## Toxoplasma gondii TGGT1_318160 (MSP (Major sperm protein) domain-containing protein)

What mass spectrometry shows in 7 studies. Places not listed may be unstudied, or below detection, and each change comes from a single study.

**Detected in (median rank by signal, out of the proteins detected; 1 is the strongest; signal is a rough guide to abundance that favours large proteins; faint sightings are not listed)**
  tachyzoites  rank 410 of 4400 (3 studies, 380 to 1100)
  cultured cells  rank 320 of 2600 (1 study)

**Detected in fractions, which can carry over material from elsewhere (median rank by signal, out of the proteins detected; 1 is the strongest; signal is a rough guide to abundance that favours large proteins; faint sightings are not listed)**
  tachyzoites, cytoskeleton  rank 78 of 980 (1 study)

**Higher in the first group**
  Toxoplasma gondii infection vs uninfected — cultured human cells — quantified only in infected (n=6)

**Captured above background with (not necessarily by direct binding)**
  SDHB-HA pull-down vs QCR2-HA pull-down — anti-HA immunoprecipitations from Toxoplasma gondii tachyzoites — 3.6-fold (n=4)